== Proteins in size-exclusion fractions of a complex-enriched Saccharomyces cerevisiae lysate (rows 1–244 of 1465) ==

Laboratory yeast (strain BY4741) was grown in rich glucose medium to mid-log phase and converted to spheroplasts with zymolyase. The cells were lysed by sonication and the cleared lysate was concentrated on 100 kDa cut-off filters to enrich protein complexes. The lysate was then separated by size-exclusion chromatography in a co-fractionation study of protein complexes, and the fractions were analysed by label-free mass spectrometry and summed here to give overall protein levels.

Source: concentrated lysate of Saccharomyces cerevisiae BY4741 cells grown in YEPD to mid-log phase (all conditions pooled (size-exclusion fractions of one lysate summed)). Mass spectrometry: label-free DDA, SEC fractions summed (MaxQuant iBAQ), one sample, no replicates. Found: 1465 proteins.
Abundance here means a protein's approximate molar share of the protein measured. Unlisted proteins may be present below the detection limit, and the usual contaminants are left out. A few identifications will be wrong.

Large ribosomal subunit protein uL23 (RPL25): 2.4%; Large ribosomal subunit protein eL36B (RPL36B): 2.3%; Small ribosomal subunit protein eS6B (RPS6B/RPS6A): 2%; Large ribosomal subunit protein eL19 (RPL19B/RPL19A): 1.9%; Small ribosomal subunit protein uS10 (RPS20): 1.8%; Small ribosomal subunit protein uS3 (RPS3): 1.7%; Elongation factor 1-alpha (TEF1): 1.6%; Small ribosomal subunit protein uS19 (RPS15): 1.4%; Small ribosomal subunit protein eS26A (RPS26A): 1.4%; Small ribosomal subunit protein eS12 (RPS12): 1.4%; Small ribosomal subunit protein eS7A (RPS7A): 1.4%.
Small ribosomal subunit protein uS15 (RPS13): 1.3%; Large ribosomal subunit protein uL13B (RPL16B): 1.3%; Large ribosomal subunit protein uL10 (RPP0): 1.3%; Large ribosomal subunit protein uL11B (RPL12B/RPL12A): 1.3%; Large ribosomal subunit protein eL13A (RPL13A/RPL13B): 1.3%; Small ribosomal subunit protein eS17B (RPS17B/RPS17A): 1.2%; Small ribosomal subunit protein uS8B (RPS22B/RPS22A): 1.2%; Small ribosomal subunit protein eS28A (RPS28A/RPS28B): 1.2%; Small ribosomal subunit protein uS9B (RPS16B/RPS16A): 1.2%; Large ribosomal subunit protein eL6B (RPL6B): 1.2%; Large ribosomal subunit protein uL24B (RPL26B): 1.2%.
Large ribosomal subunit protein uL22A (RPL17A): 1.2%; Large ribosomal subunit protein eL24A (RPL24A): 1.2%; Large ribosomal subunit protein eL18B (RPL18B/RPL18A): 1.1%; Large ribosomal subunit protein uL30A (RPL7A): 1.1%; Large ribosomal subunit protein eL21A (RPL21A): 1.1%; Small ribosomal subunit protein eS4B (RPS4B/RPS4A): 1.1%; Large ribosomal subunit protein eL20B (RPL20B/RPL20A): 1.1%; Large ribosomal subunit protein eL31A (RPL31A): 1%; Small ribosomal subunit protein uS17B (RPS11B/RPS11A): 1%; Small ribosomal subunit protein uS13B (RPS18B/RPS18A): 1%; Large ribosomal subunit protein uL6B (RPL9B): 1%.
Small ribosomal subunit protein eS24B (RPS24B/RPS24A): 1%; Small ribosomal subunit protein uS5 (RPS2): 1%; Small ribosomal subunit protein eS19B (RPS19B/RPS19A): 1%; Small ribosomal subunit protein eS8B (RPS8B/RPS8A): 0.99%; Large ribosomal subunit protein eL27B (RPL27B/RPL27A): 0.95%; Large ribosomal subunit protein eL8A (RPL8A): 0.89%; Alcohol dehydrogenase 1 (ADH1): 0.87%; Large ribosomal subunit protein eL32 (RPL32): 0.84%; Large ribosomal subunit protein eL38 (RPL38): 0.83%; Large ribosomal subunit protein uL2B (RPL2B/RPL2A): 0.82%; Large ribosomal subunit protein uL3 (RPL3): 0.82%.
Large ribosomal subunit protein eL34A (RPL34A/RPL34B): 0.79%; Small ribosomal subunit protein eS1A (RPS1A): 0.74%; Large ribosomal subunit protein eL15A (RPL15A/RPL15B): 0.74%; Small ribosomal subunit protein uS11A (RPS14A): 0.73%; Large ribosomal subunit protein P2B (RPP2B): 0.73%; Large ribosomal subunit protein eL14B (RPL14B): 0.72%; Small ribosomal subunit protein uS12B (RPS23B/RPS23A): 0.72%; Large ribosomal subunit protein uL16 (RPL10): 0.71%; Small ribosomal subunit protein uS7 (RPS5): 0.71%; Large ribosomal subunit protein uL29B (RPL35B/RPL35A): 0.71%; Large ribosomal subunit protein uL1B (RPL1B/RPL1A): 0.68%.
Small ribosomal subunit protein uS4B (RPS9B): 0.67%; 60S ribosomal protein L28 (VIN7_7082): 0.67%; Large ribosomal subunit protein eL30 (RPL30): 0.66%; Large ribosomal subunit protein uL5B (RPL11B/RPL11A): 0.66%; Large ribosomal subunit protein eL33A (RPL33A): 0.65%; Small ribosomal subunit protein eS25A (RPS25A/RPS25B): 0.64%; Pyruvate kinase 1 (CDC19): 0.62%; Large ribosomal subunit protein eL33B (RPL33B): 0.61%; Ran-specific GTPase-activating protein 1 (YRB1): 0.6%; Fructose-bisphosphate aldolase (FBA1): 0.57%; Large ribosomal subunit protein uL4A (RPL4A): 0.56%.
Histone H2B.2 (HTB2/HTB1): 0.55%; Elongation factor 3A (YEF3): 0.52%; Large ribosomal subunit protein eL39 (RPL39): 0.51%; ATP-dependent molecular chaperone HSC82 (HSC82): 0.51%; Enolase 2 (ENO2): 0.51%; Histone H4 (HHF1): 0.48%; Large ribosomal subunit protein uL14B (RPL23B/RPL23A): 0.46%; Glyceraldehyde-3-phosphate dehydrogenase 3 (TDH3): 0.46%; Small ribosomal subunit protein eS21B (RPS21B/RPS21A): 0.46%; Pyruvate decarboxylase isozyme 1 (PDC1): 0.44%; Large ribosomal subunit protein eL43B (RPL43B/RPL43A): 0.43%.
Small ribosomal subunit protein eS30B (RPS30B/RPS30A): 0.41%; Small ribosomal subunit protein eS7B (RPS7B): 0.41%; Large ribosomal subunit protein P2A (RPP2A): 0.39%; Large ribosomal subunit protein eL37B (RPL37B): 0.36%; Histone H2A.2 (HTA2/HTA1): 0.36%; Large ribosomal subunit protein eL22A (RPL22A): 0.33%; Heat shock protein 60, mitochondrial (HSP60): 0.31%; Large ribosomal subunit protein uL18 (RPL5): 0.28%; Suppressor protein STM1 (STM1): 0.28%; Small ribosomal subunit protein RACK1 (ASC1): 0.27%; Plasma membrane ATPase 1 (PMA1/PMA2): 0.26%.
Large ribosomal subunit protein uL13A (RPL16A): 0.26%; Actin (ACT1): 0.26%; Elongation factor 2 (EFT1): 0.26%; Peptidyl-prolyl cis-trans isomerase (CPR1): 0.26%; Eukaryotic translation initiation factor 5A-1 (HYP2): 0.26%; Heat shock protein SSA2 (SSA2): 0.25%; Translationally-controlled tumor protein homolog (TMA19): 0.25%; Large ribosomal subunit protein eL6A (RPL6A): 0.24%; Ubiquitin-ribosomal protein eS31 fusion protein (RPS31/RPL40B/RPL40A/…): 0.24%; Small ribosomal subunit protein uS14A (RPS29A): 0.24%; Serine hydroxymethyltransferase, cytosolic (SHM2): 0.23%.
Large ribosomal subunit protein eL37A (RPL37A): 0.23%; Tropomyosin-1 (TPM1): 0.22%; RNA annealing protein YRA1 (YRA1): 0.21%; Phosphoglycerate kinase (PGK1): 0.21%; Adenylate kinase (ADK1): 0.21%; Large ribosomal subunit protein eL8B (RPL8B): 0.21%; Thioredoxin reductase 1 (TRR1): 0.2%; ATP-dependent RNA helicase eIF4A (TIF1): 0.2%; Eukaryotic translation initiation factor eIF-1 (SUI1): 0.19%; Small ribosomal subunit protein eS1B (RPS1B): 0.19%; V-type proton ATPase subunit B (VMA2): 0.18%.
V-type proton ATPase subunit G (VMA10): 0.18%; Elongation factor 1-beta (EFB1): 0.18%; Signal peptidase complex subunit 1 (SPC1): 0.18%; Sphingolipid long chain base-responsive protein PIL1 (PIL1): 0.18%; Glycerol-1-phosphate phosphohydrolase 1 (GPP1): 0.18%; Small ribosomal subunit protein eS10A (RPS10A): 0.17%; Superoxide dismutase [Cu-Zn] (SOD1): 0.17%; Ribosome-associated molecular chaperone SSB1 (SSB1): 0.17%; Fatty acid synthase subunit beta (FAS1): 0.16%; Multiprotein-bridging factor 1 (MBF1): 0.16%; V-type proton ATPase subunit E (VMA4): 0.15%.
Fatty acid synthase subunit alpha (FAS2): 0.15%; Small ribosomal subunit protein uS2B (RPS0B/RPS0A): 0.14%; Cell division control protein 48 (CDC48): 0.14%; Profilin (PFY1): 0.13%; Small ribosomal subunit protein eS27B (RPS27B/RPS27A): 0.13%; Nascent polypeptide-associated complex subunit alpha (EGD2): 0.13%; Ketol-acid reductoisomerase, mitochondrial (ILV5): 0.13%; Cystathionine gamma-lyase (CYS3): 0.13%; Cell wall mannoprotein PIR1 (PIR1/HSP150): 0.12%; Zuotin (ZUO1): 0.12%; Phospho-2-dehydro-3-deoxyheptonate aldolase, tyrosine-inhibited (ARO4): 0.12%.
Eukaryotic translation initiation factor 2 subunit gamma (GCD11): 0.11%; Transaldolase (TAL1): 0.11%; Inosine-5'-monophosphate dehydrogenase 4 (IMD4): 0.1%; Mitochondrial protein import protein MAS5 (YDJ1): 0.1%; Eukaryotic translation initiation factor 1A (TIF11): 0.1%; Adenosine 5'-monophosphoramidase HNT1 (HNT1): 0.1%; FK506-binding protein 1 (FPR1): 0.099%; Peroxiredoxin TSA1 (TSA1): 0.099%; Nuclear localization sequence-binding protein (NSR1): 0.099%; Peptidyl-prolyl cis-trans isomerase (FPR3): 0.094%; rRNA 2'-O-methyltransferase fibrillarin (NOP1): 0.093%.
Nucleolar protein 56 (NOP56): 0.09%; Threonine--tRNA ligase, cytoplasmic (THS1): 0.09%; Glutathione peroxidase-like peroxiredoxin HYR1 (HYR1): 0.09%; Protein ZEO1 (ZEO1): 0.089%; 10 kDa heat shock protein, mitochondrial (HSP10): 0.085%; Eukaryotic translation initiation factor 2 subunit beta (SUI3): 0.085%; Phosphoglycerate mutase 1 (GPM1): 0.08%; H/ACA ribonucleoprotein complex subunit NOP10 (NOP10): 0.078%; Dolichol-phosphate mannosyltransferase (DPM1): 0.078%; Eukaryotic translation initiation factor 4E (CDC33): 0.075%; ATP-dependent RNA helicase DED1 (DED1): 0.074%.
T-complex protein 1 subunit theta (CCT8): 0.072%; Nicotinamidase (PNC1): 0.071%; Large ribosomal subunit protein eL24B (RPL24B): 0.071%; Eukaryotic translation initiation factor 4B (TIF3): 0.07%; Magnesium-activated aldehyde dehydrogenase, cytosolic (ALD6): 0.068%; V-type proton ATPase catalytic subunit A (VMA1): 0.065%; Nuclear segregation protein BFR1 (BFR1): 0.065%; Nascent polypeptide-associated complex subunit beta-1 (EGD1): 0.064%; Hexokinase-2 (HXK2): 0.062%; Branched-chain-amino-acid aminotransferase, mitochondrial (BAT1): 0.062%; S-adenosylmethionine synthase 1 (SAM1): 0.062%.
Sphingolipid long chain base-responsive protein LSP1 (LSP1): 0.062%; Zinc finger protein GIS2 (GIS2): 0.061%; H/ACA ribonucleoprotein complex subunit NHP2 (NHP2): 0.06%; Aspartate--tRNA ligase, cytoplasmic (DPS1): 0.06%; Ammonia transport outward protein 3 (ATO3): 0.058%; Ribosome-associated complex subunit SSZ1 (SSZ1): 0.056%; La protein homolog (LHP1): 0.055%; Enolase 1 (ENO1): 0.055%; Asparagine--tRNA ligase, cytoplasmic (DED81): 0.055%; NADPH-dependent alpha-keto amide reductase (YDL124W): 0.054%; ATP-dependent molecular chaperone HSP82 (HSP82): 0.054%.
ABC transporter ATP-binding protein ARB1 (ARB1): 0.052%; Translation initiation factor RLI1 (RLI1): 0.052%; Cystathionine beta-synthase (CYS4): 0.051%; Translation machinery-associated protein 7 (TMA7): 0.051%; Non-histone chromosomal protein 6A (NHP6A): 0.051%; Valine--tRNA ligase, mitochondrial (VAS1): 0.05%; tRNA-aminoacylation cofactor ARC1 (ARC1): 0.05%; T-complex protein 1 subunit delta (CCT4): 0.05%; Polyadenylate-binding protein, cytoplasmic and nuclear (PAB1): 0.05%; Ribosome assembly factor MRT4 (MRT4): 0.048%; Non-selective voltage-gated ion channel 1 (POR1): 0.048%.
Ubiquitin carboxyl-terminal hydrolase RPN11 (RPN11): 0.048%; Mannose-1-phosphate guanyltransferase (PSA1): 0.048%; Nucleolar protein 58 (NOP58): 0.048%; Serine--tRNA ligase, cytoplasmic (SES1): 0.048%; Protein GVP36 (GVP36): 0.047%; Uncharacterized protein MRP8 (MRP8): 0.047%; Inosine-5'-monophosphate dehydrogenase 3 (IMD3): 0.047%; ATP-dependent RNA helicase SUB2 (SUB2): 0.046%; ATPase GET3 (GET3): 0.046%; Uncharacterized protein YNL134C (YNL134C): 0.046%; T-complex protein 1 subunit beta (CCT2): 0.045%.
Large ribosomal subunit protein uL24A (RPL26A): 0.045%; GTP-binding nuclear protein GSP1/CNR1 (GSP1/GSP2): 0.045%; RuvB-like protein 1 (RVB1): 0.044%; ATP-dependent RNA helicase DBP2 (DBP2): 0.044%; Eukaryotic translation initiation factor 6 (TIF6): 0.044%; 1,3-beta-glucanosyltransferase GAS1 (GAS1): 0.044%; DNA-directed RNA polymerases I, II, and III subunit RPABC4 (RPC10): 0.042%; UV excision repair protein RAD23 (RAD23): 0.041%; Methionine aminopeptidase 1 (MAP1): 0.041%; H/ACA ribonucleoprotein complex subunit CBF5 (CBF5): 0.04%; A0A0L8RH17: 0.04%.
Import motor subunit, mitochondrial (SSC1): 0.039%; Non-histone chromosomal protein 6B (NHP6B): 0.039%; Histidine--tRNA ligase, mitochondrial (HTS1): 0.039%; Aspartate-semialdehyde dehydrogenase (HOM2): 0.038%; Eukaryotic translation initiation factor 5 (TIF5): 0.038%; Eukaryotic translation initiation factor 3 subunit J (HCR1): 0.038%; Lysine--tRNA ligase, cytoplasmic (KRS1): 0.038%; Nucleolar protein 13 (NOP13): 0.037%; Ribosome biogenesis protein BRX1 (BRX1): 0.037%; Ubiquitin-like protein SMT3 (SMT3): 0.037%; Ribosomal RNA-processing protein 9 (RRP9): 0.037%.
Large ribosomal subunit protein uL6A (RPL9A): 0.037%; Sterol 24-C-methyltransferase ERG6 (ERG6): 0.037%; Clustered mitochondria protein 1 (CLU1): 0.037%; DNA-directed RNA polymerases I, II, and III subunit RPABC2 (RPO26): 0.037%; Protein SCP160 (SCP160): 0.036%; Heat shock protein SSA1 (SSA1): 0.036%; Phenylalanine--tRNA ligase beta subunit (FRS1): 0.036%; Uracil phosphoribosyltransferase (FUR1): 0.036%; T-complex protein 1 subunit gamma (CCT3): 0.036%; Protein SIS1 (SIS1): 0.036%; Adenosylhomocysteinase (SAH1): 0.035%.
Tyrosine--tRNA ligase, cytoplasmic (TYS1): 0.035%; Eukaryotic translation initiation factor 3 subunit G (TIF35): 0.035%; Eukaryotic peptide chain release factor subunit 1 (SUP45): 0.034%; ARS-binding factor 2, mitochondrial (ABF2): 0.034%; Heat shock protein STI1 (STI1): 0.034%; Calmodulin (CMD1): 0.034%; 26S proteasome regulatory subunit 7 homolog (RPT1): 0.034%; Saccharopine dehydrogenase [NADP(+), L-glutamate-forming] (LYS9): 0.033%; Inorganic pyrophosphatase (IPP1): 0.033%; Glutamate--tRNA ligase, cytoplasmic (GUS1): 0.033%; Cytosine deaminase (FCY1): 0.033%.
Heat shock protein homolog SSE1 (SSE1): 0.033%; Alcohol dehydrogenase 3, mitochondrial (ADH3): 0.033%.

Cytoplasmic ribosomal proteins of both subunits fill nearly the whole top of the list, with only translation elongation factor 1-alpha (TEF1) and the tetrameric alcohol dehydrogenase ADH1 breaking the run. Because the 100 kDa concentration step favours large assemblies, the ranking reflects what was retained in a complex-enriched preparation rather than total cellular abundance.